== DDT (D-dopachrome decarboxylase) in Bos taurus [A5PK65] ==

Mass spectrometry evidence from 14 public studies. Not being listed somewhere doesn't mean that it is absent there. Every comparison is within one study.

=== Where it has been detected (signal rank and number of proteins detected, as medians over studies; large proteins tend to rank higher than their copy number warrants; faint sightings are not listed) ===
liver — #64 of 720 (1 study)
foodcrust — #70 of 230 (1 study)
rumen wall — #190 of 560 (1 study)
submandibular gland — #650 of 3100 (1 study)
myoblasts — #830 of 4800 (1 study)
sperm — #760 of 1700 (3 studies, 740 to 800)
cerebral cortex — #650 of 1200 (1 study)
anterior pituitary — #1600 of 3800 (1 study)
kidney — #1900 of 5200 (1 study)
rumen epithelium — #1500 of 3000 (1 study)
granulosa cells — #1800 of 4100 (1 study)
testis — #3000 of 4400 (1 study)

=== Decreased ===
small extracellular vesicles isolated by ultracentrifugation from foetal bovine serum; heat inactivation after EV depletion vs no heat inactivation: 3.2× (n=3)
small extracellular vesicles isolated by ultracentrifugation from foetal bovine serum; heat inactivation after EV depletion vs heat inactivation before EV depletion: 3.7× (n=3)